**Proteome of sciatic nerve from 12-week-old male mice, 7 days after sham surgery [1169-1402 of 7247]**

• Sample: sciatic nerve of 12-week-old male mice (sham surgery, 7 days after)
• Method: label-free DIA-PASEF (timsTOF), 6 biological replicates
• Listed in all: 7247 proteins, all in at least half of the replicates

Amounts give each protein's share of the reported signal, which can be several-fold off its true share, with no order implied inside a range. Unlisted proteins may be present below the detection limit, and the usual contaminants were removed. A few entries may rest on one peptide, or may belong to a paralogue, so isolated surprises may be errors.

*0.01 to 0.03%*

| gene | protein name |
| --- | --- |
| Aacs | Acetoacetyl-CoA synthetase |
| Abracl | Costars family protein ABRACL |
| Acadvl | Very long-chain specific acyl-CoA dehydrogenase, mitochondrial |
| Aco1 | Cytoplasmic aconitate hydratase |
| Actbl2 | Beta-actin-like protein 2 |
| Add2 | Beta-adducin |
| Adk | Adenosine kinase |
| Adsl | Adenylosuccinate lyase |
| Aip | AH receptor-interacting protein |
| Akr1e2 | 1,5-anhydro-D-fructose reductase |
| Akr7a2 | Aflatoxin B1 aldehyde reductase member 2 |
| Aldh1l1 | Cytosolic 10-formyltetrahydrofolate dehydrogenase |
| Aldh4a1 | Delta-1-pyrroline-5-carboxylate dehydrogenase, mitochondrial |
| Aoc3 | Amine oxidase [copper-containing] 3 |
| Arf6 | ADP-ribosylation factor 6 |
| Arhgap26 | Rho GTPase-activating protein 26 |
| Armh3 | Armadillo-like helical domain-containing protein 3 |
| Asap1 | Arf-GAP with SH3 domain, ANK repeat and PH domain-containing protein 1 |
| Asrgl1 | Isoaspartyl peptidase/L-asparaginase |
| Ass1 | Argininosuccinate synthase |
| Atox1 | Copper transport protein ATOX1 |
| Atp6v0d1 | V-type proton ATPase subunit d 1 |
| Atp6v1c1 | V-type proton ATPase subunit C 1 |
| Auh | Methylglutaconyl-CoA hydratase, mitochondrial |
| Azgp1 | Zinc-alpha-2-glycoprotein |
| Bcat2 | Branched-chain-amino-acid aminotransferase, mitochondrial |
| Bin1 | Myc box-dependent-interacting protein 1 |
| Brox | BRO1 domain-containing protein BROX |
| C1qa | Complement C1q subcomponent subunit A |
| C1qb | Complement C1q subcomponent subunit B |
| C1qbp | Complement component 1 Q subcomponent-binding protein, mitochondrial |
| C1qc | Complement C1q subcomponent subunit C |
| C8a | Complement component C8 alpha chain |
| C8g | Complement component C8 gamma chain |
| Camk2b/Camk2g | Calcium/calmodulin-dependent protein kinase type II subunit beta |
| Ccdc93 | Coiled-coil domain-containing protein 93 |
| Cd36 | Platelet glycoprotein 4 |
| Cd59a | CD59A glycoprotein |
| Cd68 | Macrosialin |
| Cd82 | CD82 antigen |
| Cdc37 | Hsp90 co-chaperone Cdc37 |
| Cers2 | Ceramide synthase 2 |
| Clasp1 | CLIP-associating protein 1 |
| Cmpk2 | UMP-CMP kinase 2, mitochondrial |
| Cmtm5 | CKLF-like MARVEL transmembrane domain-containing protein 5 |
| Cnrip1 | CB1 cannabinoid receptor-interacting protein 1 |
| Copg1 | Coatomer subunit gamma-1 |
| Cops3 | COP9 signalosome complex subunit 3 |
| Cops4 | COP9 signalosome complex subunit 4 |
| Cops5 | COP9 signalosome complex subunit 5 |
| Cpne3 | Copine-3 |
| Cr1l | Complement component receptor 1-like protein |
| Crk | Adapter molecule crk |
| Ctnna1/Ctnna3 | Catenin alpha-1 |
| Ctnnb1/Jup | Catenin beta-1 |
| Ctsc | Dipeptidyl peptidase 1 |
| Cyfip1/Cyfip2 | Cytoplasmic FMR1-interacting protein 1 |
| Cyria/Cyrib | CYFIP-related Rac1 interactor A |
| Cyrib | CYFIP-related Rac1 interactor B |
| Dad1 | Dolichyl-diphosphooligosaccharide--protein glycosyltransferase subunit DAD1 |
| Dctn1 | Dynactin subunit 1 |
| Ddx1 | ATP-dependent RNA helicase DDX1 |
| Ddx17/Ddx5 | Probable ATP-dependent RNA helicase DDX17 |
| Dhrs1 | Dehydrogenase/reductase SDR family member 1 |
| Dnaja2 | DnaJ homolog subfamily A member 2 |
| Dnajb4 | DnaJ homolog subfamily B member 4 |
| Dnm1l | Dynamin-1-like protein |
| Dst | Dystonin |
| Dtna/Dtnb | Dystrobrevin alpha |
| Dynlt1 | Dynein light chain Tctex-type 1 |
| Eci1 | Enoyl-CoA delta isomerase 1, mitochondrial |
| Eftud2 | 116 kDa U5 small nuclear ribonucleoprotein component |
| Egfr | Epidermal growth factor receptor |
| Ehd3/Ehd4 | EH domain-containing protein 3 |
| Eif1 | Eukaryotic translation initiation factor 1 |
| Eif2a | Eukaryotic translation initiation factor 2A |
| Eif2s3x | Eukaryotic translation initiation factor 2 subunit 3, X-linked |
| Eif3a | Eukaryotic translation initiation factor 3 subunit A |
| Eif3c | Eukaryotic translation initiation factor 3 subunit C |
| Eif3j1/Eif3j2 | Eukaryotic translation initiation factor 3 subunit J-A |
| Eif3l | Eukaryotic translation initiation factor 3 subunit L |
| Eif4a3 | Eukaryotic initiation factor 4A-III |
| Eif4b | Eukaryotic translation initiation factor 4B |
| Eif4g1 | Eukaryotic translation initiation factor 4 gamma 1 |
| Eif5 | Eukaryotic translation initiation factor 5 |
| Elavl1 | ELAV-like protein 1 |
| Erp44 | Endoplasmic reticulum resident protein 44 |
| Fbl | rRNA 2'-O-methyltransferase fibrillarin |
| Fbn2 | Fibrillin-2 |
| Fhl3 | Four and a half LIM domains protein 3 |
| Fkbp9 | Peptidyl-prolyl cis-trans isomerase FKBP9 |
| Flt1/Flt3/Flt4/… | Vascular endothelial growth factor receptor 1 |
| Fstl1 | Follistatin-related protein 1 |
| Gbp2 | Guanylate-binding protein 2 |
| Gls | Glutaminase kidney isoform, mitochondrial |
| Gm2a | Ganglioside GM2 activator |
| Gpld1 | Phosphatidylinositol-glycan-specific phospholipase D |
| Gpm6a | Neuronal membrane glycoprotein M6-a |
| Gpx7 | Glutathione peroxidase 7 |
| Grb2 | Growth factor receptor-bound protein 2 |
| Gsta4 | Glutathione S-transferase A4 |
| H2ac20/Hist2h2aa1 | Histone H2A type 2-C |
| Hagh | Hydroxyacylglutathione hydrolase, mitochondrial |
| Has1 | Hyaluronan synthase 1 |
| Hexa | Beta-hexosaminidase subunit alpha |
| Hk3 | Hexokinase-3 |
| Hm13 | Signal peptide peptidase |
| Hmox2 | Heme oxygenase 2 |
| Hnrnpdl | Heterogeneous nuclear ribonucleoprotein D-like |
| Hnrnpul2 | Heterogeneous nuclear ribonucleoprotein U-like protein 2 |
| Hspa4l | Heat shock 70 kDa protein 4L |
| Huwe1 | E3 ubiquitin-protein ligase HUWE1 |
| Hyou1 | Hypoxia up-regulated protein 1 |
| Ifitm3 | Interferon-induced transmembrane protein 3 |
| Igfbp7 | Insulin-like growth factor-binding protein 7 |
| Ipo5 | Importin-5 |
| Itga7 | Integrin alpha-7 |
| Itgav | Integrin alpha-V |
| Itih5 | Inter-alpha-trypsin inhibitor heavy chain H5 |
| Ivd | Isovaleryl-CoA dehydrogenase, mitochondrial |
| Jchain | Immunoglobulin J chain |
| Kif1a/Kif1b/Kif1c | Kinesin-like protein KIF1A |
| Lsm5 | U6 snRNA-associated Sm-like protein LSm5 |
| Lyz2 | Lysozyme C-2 |
| M6pr | Cation-dependent mannose-6-phosphate receptor |
| Map7d1 | MAP7 domain-containing protein 1 |
| Mb | Myoglobin |
| Mcam | Cell surface glycoprotein MUC18 |
| Mical1 | [F-actin]-monooxygenase MICAL1 |
| Mlip | Muscular LMNA-interacting protein |
| Mrc1 | Macrophage mannose receptor 1 |
| Mri1 | Methylthioribose-1-phosphate isomerase |
| Mtch1 | Mitochondrial carrier homolog 1 |
| Mvp | Major vault protein |
| Myo1d | Unconventional myosin-Id |
| Myof | Myoferlin |
| Naga | Alpha-N-acetylgalactosaminidase |
| Naxe | NAD(P)H-hydrate epimerase |
| Ncald | Neurocalcin-delta |
| Ndrg2 | Protein NDRG2 |
| Ndufa9 | NADH dehydrogenase [ubiquinone] 1 alpha subcomplex subunit 9, mitochondrial |
| Ndufb10 | NADH dehydrogenase [ubiquinone] 1 beta subcomplex subunit 10 |
| Ndufs8 | NADH dehydrogenase [ubiquinone] iron-sulfur protein 8, mitochondrial |
| Ndufv2 | NADH dehydrogenase [ubiquinone] flavoprotein 2, mitochondrial |
| Niban1 | Protein Niban 1 |
| Nqo2 | Ribosyldihydronicotinamide dehydrogenase [quinone] |
| Nt5c | 5'(3')-deoxyribonucleotidase, cytosolic type |
| Nucb1 | Nucleobindin-1 |
| Nudc | Nuclear migration protein nudC |
| Nup85 | Nuclear pore complex protein Nup85 |
| Nup98 | Nuclear pore complex protein Nup98-Nup96 |
| Osbpl1a | Oxysterol-binding protein-related protein 1 |
| P2rx7 | P2X purinoceptor 7 |
| P4ha1 | Prolyl 4-hydroxylase subunit alpha-1 |
| Pacsin2 | Protein kinase C and casein kinase substrate in neurons protein 2 |
| Pak2/Pak3 | Serine/threonine-protein kinase PAK 2 |
| Pcp4 | Calmodulin regulator protein PCP4 |
| Pdap1 | 28 kDa heat- and acid-stable phosphoprotein |
| Pdlim5 | PDZ and LIM domain protein 5 |
| Pdlim7 | PDZ and LIM domain protein 7 |
| Pgm2l1 | Glucose 1,6-bisphosphate synthase |
| Pgm3 | Phosphoacetylglucosamine mutase |
| Phf24 | PHD finger protein 24 |
| Pip4k2a | Phosphatidylinositol 5-phosphate 4-kinase type-2 alpha |
| Pld4 | 5'-3' exonuclease PLD4 |
| Plxdc2 | Plexin domain-containing protein 2 |
| Pnpt1 | Polyribonucleotide nucleotidyltransferase 1, mitochondrial |
| Ppic | Peptidyl-prolyl cis-trans isomerase C |
| Prkaca/Prkacb | cAMP-dependent protein kinase catalytic subunit alpha |
| Psmc1 | 26S proteasome regulatory subunit 4 |
| Psmc3 | 26S proteasome regulatory subunit 6A |
| Psmc4 | 26S proteasome regulatory subunit 6B |
| Psmd13 | 26S proteasome non-ATPase regulatory subunit 13 |
| Psmd3 | 26S proteasome non-ATPase regulatory subunit 3 |
| Psmd5 | 26S proteasome non-ATPase regulatory subunit 5 |
| Psmd6 | 26S proteasome non-ATPase regulatory subunit 6 |
| Psmd9 | 26S proteasome non-ATPase regulatory subunit 9 |
| Psme1 | Proteasome activator complex subunit 1 |
| Ptcd3 | Small ribosomal subunit protein mS39 |
| Ptges3 | Prostaglandin E synthase 3 |
| Ptpa | Serine/threonine-protein phosphatase 2A activator |
| Purb | Transcriptional regulator protein Pur-beta |
| Rab3a | Ras-related protein Rab-3A |
| Rbx1 | E3 ubiquitin-protein ligase RBX1 |
| Rexo2 | Oligoribonuclease, mitochondrial |
| Rida | 2-iminobutanoate/2-iminopropanoate deaminase |
| Rpl32 | Large ribosomal subunit protein eL32 |
| Rps15 | Small ribosomal subunit protein uS19 |
| Rps6ka3 | Ribosomal protein S6 kinase alpha-3 |
| Ruvbl1 | RuvB-like 1 |
| Ruvbl2 | RuvB-like 2 |
| Sec11a | Signal peptidase complex catalytic subunit SEC11A |
| Sec13 | Protein SEC13 homolog |
| Sec31a | Protein transport protein Sec31A |
| Serpina3n | Serine protease inhibitor A3N |
| Serpind1 | Heparin cofactor 2 |
| Sf3a1 | Splicing factor 3A subunit 1 |
| Sgcb | Beta-sarcoglycan |
| Sgta | Small glutamine-rich tetratricopeptide repeat-containing protein alpha |
| Sh3gl1/Sh3gl2 | Endophilin-A2 |
| Slc25a18/Slc25a22 | Mitochondrial glutamate carrier 2 |
| Slc25a24 | Mitochondrial adenyl nucleotide antiporter SLC25A24 |
| Snap23/Snap25 | Synaptosomal-associated protein 23 |
| Snrnp70 | U1 small nuclear ribonucleoprotein 70 kDa |
| Snrpd3 | Small nuclear ribonucleoprotein Sm D3 |
| Sntb1 | Beta-1-syntrophin |
| Sorbs2 | Sorbin and SH3 domain-containing protein 2 |
| Sorbs3 | Vinexin |
| Spcs2 | Signal peptidase complex subunit 2 |
| Ssr3 | Translocon-associated protein subunit gamma |
| Stat1 | Signal transducer and activator of transcription 1 |
| Steap3 | Metalloreductase STEAP3 |
| Stk39 | STE20/SPS1-related proline-alanine-rich protein kinase |
| Stx12 | Syntaxin-12 |
| Sub1 | Activated RNA polymerase II transcriptional coactivator p15 |
| Sugt1 | Protein SGT1 homolog |
| Sult1a1 | Sulfotransferase 1A1 |
| Surf4 | Surfeit locus protein 4 |
| Thbs4 | Thrombospondin-4 |
| Tmod2 | Tropomodulin-2 |
| Tomm22 | Mitochondrial import receptor subunit TOM22 homolog |
| Tomm34 | Mitochondrial import receptor subunit TOM34 |
| Tomm70 | Mitochondrial import receptor subunit TOM70 |
| Tor1aip1 | Torsin-1A-interacting protein 1 |
| Tsn | Translin |
| Ttn | Titin |
| Uchl3/Uchl4 | Ubiquitin carboxyl-terminal hydrolase isozyme L3 |
| Ugt1a6/Ugt1a7/Ugt1a9 | UDP-glucuronosyltransferase 1A6 |
| Upf1 | Regulator of nonsense transcripts 1 |
| Vamp2/Vamp3 | Vesicle-associated membrane protein 2 |
| Vamp3 | Vesicle-associated membrane protein 3 |
| Vcpip1 | Deubiquitinating protein VCPIP1 |
| Wbp2 | WW domain-binding protein 2 |
| Ykt6 | Synaptobrevin homolog YKT6 |